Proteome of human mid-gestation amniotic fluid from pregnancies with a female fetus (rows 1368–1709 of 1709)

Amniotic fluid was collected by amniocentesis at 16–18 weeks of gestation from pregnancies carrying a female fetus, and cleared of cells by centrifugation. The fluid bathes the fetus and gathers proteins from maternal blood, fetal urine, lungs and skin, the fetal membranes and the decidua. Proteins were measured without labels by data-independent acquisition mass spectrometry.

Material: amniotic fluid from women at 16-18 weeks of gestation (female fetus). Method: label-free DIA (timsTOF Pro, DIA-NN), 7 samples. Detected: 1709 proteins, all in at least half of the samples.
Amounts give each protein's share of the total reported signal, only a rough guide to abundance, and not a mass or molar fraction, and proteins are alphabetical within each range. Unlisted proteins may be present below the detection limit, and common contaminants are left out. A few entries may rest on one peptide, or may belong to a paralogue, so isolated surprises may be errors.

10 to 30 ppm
Acylphosphatase-1 (ACYP1) [P07311]; Disintegrin and metalloproteinase domain-containing protein 17 (ADAM17) [P78536]; Adhesion G protein-coupled receptor E5 (ADGRE5) [P48960]; Adhesion G protein-coupled receptor L1 (ADGRL1) [O94910]; Adenosylhomocysteinase 3 (AHCYL2) [Q96HN2]; Succinate-semialdehyde dehydrogenase, mitochondrial (ALDH5A1) [P51649]; Alpha-aminoadipic semialdehyde dehydrogenase (ALDH7A1) [P49419]; Fructose-bisphosphate aldolase C (ALDOC) [P09972]; Polyunsaturated fatty acid lipoxygenase ALOX12 (ALOX12) [P18054]; Acidic leucine-rich nuclear phosphoprotein 32 family member B (ANP32B) [Q92688]; Annexin A8 (ANXA8) [P13928]; AP-2 complex subunit alpha-1 (AP2A1) [O95782]; AP-2 complex subunit alpha-2 (AP2A2) [O94973]; AP-2 complex subunit mu (AP2M1) [Q96CW1]; Acylamino-acid-releasing enzyme (APEH) [P13798]; Adipocyte plasma membrane-associated protein (APMAP) [Q9HDC9]; Actin-related protein 2/3 complex subunit 1A (ARPC1A) [Q92747]; Arylsulfatase A (ARSA) [P15289]; Ecto-ADP-ribosyltransferase 4 (ART4) [Q93070]; Bifunctional purine biosynthesis protein ATIC (ATIC) [P31939]; ATP synthase F(1) complex subunit delta, mitochondrial (ATP5F1D) [P30049]; Phospholipid-transporting ATPase ID (ATP8B2) [P98198]; UDP-GlcNAc:betaGal beta-1,3-N-acetylglucosaminyltransferase 7 (B3GNT7) [Q8NFL0]; Biliverdin reductase A (BLVRA) [P53004]; BPI fold-containing family B member 2 (BPIFB2) [Q8N4F0]; BPI fold-containing family B member 4 (BPIFB4) [P59827]; C4b-binding protein alpha chain (C4BPA) [P04003].
Cell adhesion molecule 1 (CADM1) [Q9BY67]; Calmodulin-1 (CALM1) [P0DP23]; Calpastatin (CAST) [P20810]; Caveolin-1 (CAV1) [Q03135]; CD209 antigen (CD209) [Q9NNX6]; CD82 antigen (CD82) [P27701]; Cadherin-4 (CDH4) [P55283]; Cadherin-7 (CDH7) [Q9ULB5]; Cell adhesion molecule CEACAM1 (CEACAM1) [P13688]; Complement factor H-related protein 1 (CFHR1) [Q03591]; Charged multivesicular body protein 5 (CHMP5) [Q9NZZ3]; Charged multivesicular body protein 6 (CHMP6) [Q96FZ7]; Carbohydrate sulfotransferase 14 (CHST14) [Q8NCH0]; Citron Rho-interacting kinase (CIT) [O14578]; Chloride intracellular channel protein 5 (CLIC5) [Q9NZA1]; Chloride intracellular channel protein 6 (CLIC6) [Q96NY7]; Clathrin light chain B (CLTB) [P09497]; Ciliary neurotrophic factor receptor subunit alpha (CNTFR) [P26992]; Collagen alpha-2(XI) chain (COL11A2) [P13942]; Collectin-11 (COLEC11) [Q9BWP8]; Coatomer subunit alpha (COPA) [P53621]; COP9 signalosome complex subunit 4 (COPS4) [Q9BT78]; Coronin-1A (CORO1A) [P31146]; Cytochrome c oxidase subunit 4 isoform 1, mitochondrial (COX4I1) [P13073]; Copine-1 (CPNE1) [Q99829]; Carbamoyl-phosphate synthase [ammonia], mitochondrial (CPS1) [P31327]; Cysteine-rich secretory protein 3 (CRISP3) [P54108].
Citrate synthase, mitochondrial (CS) [O75390]; Catenin delta-1 (CTNND1) [O60716]; Chymotrypsin-C (CTRC) [Q99895]; Cytoplasmic FMR1-interacting protein 1 (CYFIP1) [Q7L576]; Disabled homolog 2 (DAB2) [P98082]; Discoidin, CUB and LCCL domain-containing protein 1 (DCBLD1) [Q8N8Z6]; Probable ATP-dependent RNA helicase DDX5 (DDX5) [P17844]; Deoxyribose-phosphate aldolase (DERA) [Q9Y315]; Dermokine (DMKN) [Q6E0U4]; Dynamin-1-like protein (DNM1L) [O00429]; Dihydropyrimidinase-related protein 3 (DPYSL3) [Q14195]; Dual specificity protein phosphatase 3 (DUSP3) [P51452]; Dynein light chain 1, cytoplasmic (DYNLL1) [P63167]; Interleukin-27 subunit beta (EBI3) [Q14213]; Delta(3,5)-Delta(2,4)-dienoyl-CoA isomerase, mitochondrial (ECH1) [Q13011]; Pro-epidermal growth factor (EGF) [P01133]; Eukaryotic translation initiation factor 3 subunit C-like protein (EIF3CL) [B5ME19]; Eukaryotic translation initiation factor 5A-1 (EIF5A) [P63241]; Gamma-enolase (ENO2) [P09104]; Ectonucleotide pyrophosphatase/phosphodiesterase family member 3 (ENPP3) [O14638]; Ectonucleoside triphosphate diphosphohydrolase 6 (ENTPD6) [O75354]; Ephrin type-B receptor 2 (EPHB2) [P29323]; Epidermal growth factor receptor kinase substrate 8-like protein 1 (EPS8L1) [Q8TE68]; Epiphycan (EPYC) [Q99645]; Erlin-2 (ERLIN2) [O94905]; Endoplasmic reticulum resident protein 29 (ERP29) [P30040]; S-formylglutathione hydrolase (ESD) [P10768].
Protein FAM171A1 (FAM171A1) [Q5VUB5]; Extracellular serine/threonine protein kinase FAM20C (FAM20C) [Q8IXL6]; Protein FAM3B (FAM3B) [P58499]; Fatty acid synthase (FASN) [P49327]; Low affinity immunoglobulin gamma Fc region receptor II-a (FCGR2A) [P12318]; Forkhead-associated domain-containing protein 1 (FHAD1) [B1AJZ9]; Peptidyl-prolyl cis-trans isomerase FKBP4 (FKBP4) [Q02790]; Flotillin-2 (FLOT2) [Q14254]; Tyrosine-protein kinase FRK (FRK) [P42685]; GDP-fucose protein O-fucosyltransferase 4 (FUT11) [Q495W5]; UDP-glucose 4-epimerase (GALE) [Q14376]; Polypeptide N-acetylgalactosaminyltransferase 5 (GALNT5) [Q7Z7M9]; Golgi-associated kinase 1B (GASK1B) [Q6UWH4]; Glutamine--fructose-6-phosphate aminotransferase [isomerizing] 1 (GFPT1) [Q06210]; Beta-galactosidase (GLB1) [P16278]; Glutamate dehydrogenase 1, mitochondrial (GLUD1) [P00367]; GDP-mannose 4,6 dehydratase (GMDS) [O60547]; Guanine nucleotide-binding protein G(i) subunit alpha-1 (GNAI1) [P63096]; Guanine nucleotide-binding protein G(i) subunit alpha-2 (GNAI2) [P04899]; Guanine nucleotide-binding protein G(o) subunit alpha (GNAO1) [P09471]; Aspartate aminotransferase, mitochondrial (GOT2) [P00505]; Platelet glycoprotein Ib alpha chain (GP1BA) [P07359]; Neuronal membrane glycoprotein M6-a (GPM6A) [P51674]; Integral membrane protein GPR180 (GPR180) [Q86V85]; Glutathione S-transferase kappa 1 (GSTK1) [Q9Y2Q3]; Glutathione S-transferase theta-1 (GSTT1) [P30711]; Histone H1.4 (H1-4) [P10412].
Histone H3.1 (H3C1) [P68431]; Trifunctional enzyme subunit alpha, mitochondrial (HADHA) [P40939]; Trifunctional enzyme subunit beta, mitochondrial (HADHB) [P55084]; Hepatoma-derived growth factor (HDGF) [P51858]; Hemicentin-2 (HMCN2) [Q8NDA2]; High mobility group protein B2 (HMGB2) [P26583]; Non-histone chromosomal protein HMG-14 (HMGN1) [P05114]; Non-histone chromosomal protein HMG-17 (HMGN2) [P05204]; Heterogeneous nuclear ribonucleoproteins A2/B1 (HNRNPA2B1) [P22626]; ICOS ligand (ICOSLG) [O75144]; Isocitrate dehydrogenase [NADP], mitochondrial (IDH2) [P48735]; Iduronate 2-sulfatase (IDS) [P22304]; Interferon-induced transmembrane protein 1 (IFITM1) [P13164]; Intraflagellar transport protein 25 homolog (IFT25) [Q9Y547]; Intraflagellar transport protein 27 homolog (IFT27) [Q9BW83]; Intraflagellar transport protein 80 homolog (IFT80) [Q9P2H3]; Immunoglobulin lambda variable 2-11 (IGLV2-11) [P01706]; Immunoglobulin lambda variable 3-1 (IGLV3-1) [P01715]; Immunoglobulin lambda variable 3-27 (IGLV3-27) [P01718]; Immunoglobulin lambda variable 6-57 (IGLV6-57) [P01721]; Interleukin enhancer-binding factor 2 (ILF2) [Q12905]; Inhibin beta A chain (INHBA) [P08476]; Interleukin-1 receptor-associated kinase 1 (IRAK1) [P51617]; Isochorismatase domain-containing protein 1 (ISOC1) [Q96CN7]; T-cell immunomodulatory protein (ITFG1) [Q8TB96]; Intelectin-1 (ITLN1) [Q8WWA0]; Ketohexokinase (KHK) [P50053].
Chromosome-associated kinesin KIF4A (KIF4A) [O95239]; Kallikrein-14 (KLK14) [Q9P0G3]; Kallikrein-6 (KLK6) [Q92876]; Gastric triacylglycerol lipase (LIPF) [P07098]; Lysyl oxidase homolog 4 (LOXL4) [Q96JB6]; Leucine-rich repeat-containing protein 15 (LRRC15) [Q8TF66]; Leucine-rich repeat-containing protein 4B (LRRC4B) [Q9NT99]; Leucine-rich repeat neuronal protein 4 (LRRN4) [Q8WUT4]; Lymphocyte antigen 6D (LY6D) [Q14210]; Lymphocyte antigen 75 (LY75) [O60449]; Acyl-protein thioesterase 2 (LYPLA2) [O95372]; Endoplasmic reticulum mannosyl-oligosaccharide 1,2-alpha-mannosidase (MAN1B1) [Q9UKM7]; Epididymis-specific alpha-mannosidase (MAN2B2) [Q9Y2E5]; Alpha-1,6-mannosylglycoprotein 6-beta-N-acetylglucosaminyltransferase A (MGAT5) [Q09328]; Transport and Golgi organization protein 1 homolog (MIA3) [Q5JRA6]; [F-actin]-monooxygenase MICAL1 (MICAL1) [Q8TDZ2]; MOB kinase activator 1B (MOB1B) [Q7L9L4]; C-type mannose receptor 2 (MRC2) [Q9UBG0]; Myeloid-associated differentiation marker (MYADM) [Q96S97]; Myelin regulatory factor (MYRF) [Q9Y2G1]; Nascent polypeptide-associated complex subunit alpha, muscle-specific form (NACA) [E9PAV3]; Alpha-N-acetylgalactosaminidase (NAGA) [P17050]; N-acetyl-D-glucosamine kinase (NAGK) [Q9UJ70]; Nucleosome assembly protein 1-like 1 (NAP1L1) [P55209]; Alpha-soluble NSF attachment protein (NAPA) [P54920]; Neural cell adhesion molecule 2 (NCAM2) [O15394]; Nck-associated protein 1 (NCKAP1) [Q9Y2A7].
Nicastrin (NCSTN) [Q92542]; Protein NDRG2 (NDRG2) [Q9UN36]; Neurofascin (NFASC) [O94856]; NIF3-like protein 1 (NIF3L1) [Q9GZT8]; Noggin (NOG) [Q13253]; Neuroplastin (NPTN) [Q9Y639]; Neurotrimin (NTM) [Q9P121]; Obg-like ATPase 1 (OLA1) [Q9NTK5]; Protein kinase C and casein kinase substrate in neurons protein 2 (PACSIN2) [Q9UNF0]; Protein kinase C and casein kinase substrate in neurons protein 3 (PACSIN3) [Q9UKS6]; Protein PALS1 (PALS1) [Q8N3R9]; Pappalysin-1 (PAPPA) [Q13219]; Protocadherin-18 (PCDH18) [Q9HCL0]; Platelet-derived growth factor C (PDGFC) [Q9NRA1]; Platelet-derived growth factor D (PDGFD) [Q9GZP0]; Pyruvate dehydrogenase E1 component subunit alpha, somatic form, mitochondrial (PDHA1) [P08559]; ATP-dependent 6-phosphofructokinase, platelet type (PFKP) [Q01813]; Prohibitin-2 (PHB2) [Q99623]; Lysosomal phospholipase A and acyltransferase (PLA2G15) [Q8NCC3]; Protein O-linked-mannose beta-1,2-N-acetylglucosaminyltransferase 1 (POMGNT1) [Q8WZA1]; Protein phosphatase 1 regulatory subunit 7 (PPP1R7) [Q15435]; Serine/threonine-protein phosphatase 2A catalytic subunit beta isoform (PPP2CB) [P62714]; Protein regulator of cytokinesis 1 (PRC1) [O43663]; Peroxiredoxin-4 (PRDX4) [Q13162]; cGMP-dependent protein kinase 2 (PRKG2) [Q13237]; Prominin-2 (PROM2) [Q8N271]; Phosphoserine aminotransferase (PSAT1) [Q9Y617].
Pregnancy-specific beta-1-glycoprotein 5 (PSG5) [Q15238]; Proteasome subunit alpha type-1 (PSMA1) [P25786]; Proteasome subunit alpha type-2 (PSMA2) [P25787]; Proteasome subunit beta type-2 (PSMB2) [P49721]; Proteasome subunit beta type-3 (PSMB3) [P49720]; Proteasome subunit beta type-5 (PSMB5) [P28074]; Proteasome subunit beta type-6 (PSMB6) [P28072]; 26S proteasome non-ATPase regulatory subunit 11 (PSMD11) [O00231]; 26S proteasome non-ATPase regulatory subunit 5 (PSMD5) [Q16401]; Prostaglandin reductase 1 (PTGR1) [Q14914]; Serine/threonine-protein phosphatase 2A activator (PTPA) [Q15257]; Receptor-type tyrosine-protein phosphatase kappa (PTPRK) [Q15262]; Receptor-type tyrosine-protein phosphatase mu (PTPRM) [P28827]; Transcriptional activator protein Pur-alpha (PURA) [Q00577]; Glycogen phosphorylase, brain form (PYGB) [P11216]; Ras-related protein Rab-14 (RAB14) [P61106]; Ras-related protein Rab-2A (RAB2A) [P61019]; Ras-related protein Rab-35 (RAB35) [Q15286]; Ras-related protein Rab-5A (RAB5A) [P20339]; Ras-related protein Rab-8A (RAB8A) [P61006]; Small ribosomal subunit protein RACK1 (RACK1) [P63244]; Ras-related protein Rap-1A (RAP1A) [P62834]; Lithostathine-1-alpha (REG1A) [P05451]; Resistin (RETN) [Q9HD89]; Rho-related GTP-binding protein RhoG (RHOG) [P84095]; Large ribosomal subunit protein uL5 (RPL11) [P62913]; Large ribosomal subunit protein uL11 (RPL12) [P30050].
Large ribosomal subunit protein eL13 (RPL13) [P26373]; Large ribosomal subunit protein uL13 (RPL13A) [P40429]; Large ribosomal subunit protein eL18 (RPL18) [Q07020]; Large ribosomal subunit protein uL3 (RPL3) [P39023]; Large ribosomal subunit protein uL4 (RPL4) [P36578]; Large ribosomal subunit protein uL2 (RPL8) [P62917]; Dolichyl-diphosphooligosaccharide--protein glycosyltransferase subunit 1 (RPN1) [P04843]; Dolichyl-diphosphooligosaccharide--protein glycosyltransferase subunit 2 (RPN2) [P04844]; Small ribosomal subunit protein uS17 (RPS11) [P62280]; Small ribosomal subunit protein eS12 (RPS12) [P25398]; Small ribosomal subunit protein uS11 (RPS14) [P62263]; Small ribosomal subunit protein uS10 (RPS20) [P60866]; Small ribosomal subunit protein uS12 (RPS23) [P62266]; RuvB-like 2 (RUVBL2) [Q9Y230]; Protein S100-A11 (S100A11) [P31949]; Protein S100-A13 (S100A13) [Q99584]; Protein S100-A14 (S100A14) [Q9HCY8]; Protein S100-P (S100P) [P25815]; Uteroglobin (SCGB1A1) [P11684]; Secretoglobin family 3A member 1 (SCGB3A1) [Q96QR1]; Secernin-1 (SCRN1) [Q12765]; Semaphorin-3A (SEMA3A) [Q14563]; Semaphorin-6D (SEMA6D) [Q8NFY4]; Septin-11 (SEPTIN11) [Q9NVA2]; Septin-8 (SEPTIN8) [Q92599]; Serpin H1 (SERPINH1) [P50454]; Solute carrier family 25 member 3 (SLC25A3) [Q00325].
Sulfate transporter (SLC26A2) [P50443]; Sodium-dependent phosphate transport protein 2B (SLC34A2) [O95436]; Proton-coupled folate transporter (SLC46A1) [Q96NT5]; Band 3 anion transport protein (SLC4A1) [P02730]; Secreted Ly-6/uPAR domain-containing protein 2 (SLURP2) [P0DP57]; Alpha-synuclein (SNCA) [P37840]; Sushi repeat-containing protein SRPX2 (SRPX2) [O60687]; Type 2 lactosamine alpha-2,3-sialyltransferase (ST3GAL6) [Q9Y274]; Signal transducer and activator of transcription 3 (STAT3) [P40763]; Metalloreductase STEAP4 (STEAP4) [Q687X5]; Syntaxin-12 (STX12) [Q86Y82]; Syntaxin-7 (STX7) [O15400]; Syntaxin-binding protein 1 (STXBP1) [P61764]; Sulfotransferase 2B1 (SULT2B1) [O00204]; Tumor-associated calcium signal transducer 2 (TACSTD2) [P09758]; Transmembrane 4 L6 family member 1 (TM4SF1) [P30408]; Transmembrane emp24 domain-containing protein 10 (TMED10) [P49755]; Transmembrane emp24 domain-containing protein 9 (TMED9) [Q9BVK6]; Transmembrane protein 132C (TMEM132C) [Q8N3T6]; Toll-interacting protein (TOLLIP) [Q9H0E2]; Tubulin polymerization-promoting protein family member 3 (TPPP3) [Q9BW30]; Triggering receptor expressed on myeloid cells 2 (TREM2) [Q9NZC2]; Tubulin beta chain (TUBB) [P07437]; Thioredoxin-like protein 1 (TXNL1) [O43396]; Tyrosine-protein kinase receptor TYRO3 (TYRO3) [Q06418]; Ubiquitin-like protein 3 (UBL3) [O95164]; Ubiquitin recognition factor in ER-associated degradation protein 1 (UFD1) [Q92890].
Ubiquitin carboxyl-terminal hydrolase 14 (USP14) [P54578]; Non-selective voltage-gated ion channel VDAC1 (VDAC1) [P21796]; Non-selective voltage-gated ion channel VDAC2 (VDAC2) [P45880]; Non-selective voltage-gated ion channel VDAC3 (VDAC3) [Q9Y277]; Vacuolar protein sorting-associated protein 26A (VPS26A) [O75436]; Vacuolar protein sorting-associated protein 37B (VPS37B) [Q9H9H4]; von Willebrand factor A domain-containing protein 1 (VWA1) [Q6PCB0]; WAP four-disulfide core domain protein 2 (WFDC2) [Q14508]; Xylosyltransferase 1 (XYLT1) [Q86Y38]; Pancreatic adenocarcinoma up-regulated factor (ZG16B) [Q96DA0].

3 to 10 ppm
3-ketoacyl-CoA thiolase, mitochondrial (ACAA2) [P42765]; Alpha-adducin (ADD1) [P35611]; ATP synthase F(1) complex subunit gamma, mitochondrial (ATP5F1C) [P36542]; ATPase inhibitor, mitochondrial (ATP5IF1) [Q9UII2]; ATP synthase F(0) complex subunit g, mitochondrial (ATP5MG) [O75964]; ATP synthase F(0) complex subunit j, mitochondrial (ATP5MJ) [P56378]; Renin receptor (ATP6AP2) [O75787]; CD2-associated protein (CD2AP) [Q9Y5K6]; Cell growth regulator with EF hand domain protein 1 (CGREF1) [Q99674]; Creatine kinase U-type, mitochondrial (CKMT1A) [P12532]; Coronin-1B (CORO1B) [Q9BR76]; NADH-cytochrome b5 reductase 3 (CYB5R3) [P00387]; Dynactin subunit 2 (DCTN2) [Q13561]; L-xylulose reductase (DCXR) [Q7Z4W1]; 2,4-dienoyl-CoA reductase [(3E)-enoyl-CoA-producing], mitochondrial (DECR1) [Q16698]; Dihydrolipoyllysine-residue acetyltransferase component of pyruvate dehydrogenase complex, mitochondrial (DLAT) [P10515].
Epiplakin (EPPK1) [P58107]; Fibroleukin (FGL2) [Q14314]; Fumarate hydratase, mitochondrial (FH) [P07954]; Fibronectin type III domain-containing protein 1 (FNDC1) [Q4ZHG4]; Glial fibrillary acidic protein (GFAP) [P14136]; Glyoxylate reductase/hydroxypyruvate reductase (GRHPR) [Q9UBQ7]; Hexokinase-1 (HK1) [P19367]; Immunoglobulin superfamily member 8 (IGSF8) [Q969P0]; Microtubule-associated protein 1B (MAP1B) [P46821]; Myelin basic protein (MBP) [P02686]; Cytochrome c oxidase subunit 2 (MT-CO2) [P00403]; Mucin-7 (MUC7) [Q8TAX7]; Napsin-A (NAPSA) [O96009]; NADH dehydrogenase [ubiquinone] 1 alpha subcomplex subunit 11 (NDUFA11) [Q86Y39]; NADH dehydrogenase [ubiquinone] 1 beta subcomplex subunit 10 (NDUFB10) [O96000]; Protein NipSnap homolog 1 (NIPSNAP1) [Q9BPW8].
Nuclear mitotic apparatus protein 1 (NUMA1) [Q14980]; Programmed cell death 1 ligand 2 (PDCD1LG2) [Q9BQ51]; Pyruvate dehydrogenase E1 component subunit beta, mitochondrial (PDHB) [P11177]; Prohibitin 1 (PHB1) [P35232]; Myelin proteolipid protein (PLP1) [P60201]; Brain-specific serine protease 4 (PRSS22) [Q9GZN4]; 26S proteasome non-ATPase regulatory subunit 2 (PSMD2) [Q13200]; Proteasome inhibitor PI31 subunit (PSMF1) [Q92530]; Reticulocalbin-2 (RCN2) [Q14257]; Large ribosomal subunit protein uL16 (RPL10) [P27635]; Large ribosomal subunit protein uL15 (RPL27A) [P46776]; Large ribosomal subunit protein eL29 (RPL29) [P47914]; Large ribosomal subunit protein uL30 (RPL7) [P18124]; Reticulon-3 (RTN3) [O95197]; Pulmonary surfactant-associated protein D (SFTPD) [P35247]; Protein Shroom3 (SHROOM3) [Q8TF72].
Spindle and kinetochore-associated protein 2 (SKA2) [Q8WVK7]; Excitatory amino acid transporter 2 (SLC1A2) [P43004]; Electrogenic aspartate/glutamate antiporter SLC25A12, mitochondrial (SLC25A12) [O75746]; ADP/ATP translocase 1 (SLC25A4) [P12235]; Solute carrier family 38 member 10 (SLC38A10) [Q9HBR0]; Sortilin-related receptor (SORL1) [Q92673]; Synaptotagmin-1 (SYT1) [P21579]; Tubulin beta-4A chain (TUBB4A) [P04350]; Cytochrome b-c1 complex subunit 7 (UQCRB) [P14927]; Cytochrome b-c1 complex subunit 1, mitochondrial (UQCRC1) [P31930]; Cytochrome b-c1 complex subunit 2, mitochondrial (UQCRC2) [P22695]; Vesicle-associated membrane protein 2 (VAMP2) [P63027]; V-set and transmembrane domain-containing protein 2A (VSTM2A) [Q8TAG5]; WD repeat-containing protein 35 (WDR35) [Q9P2L0].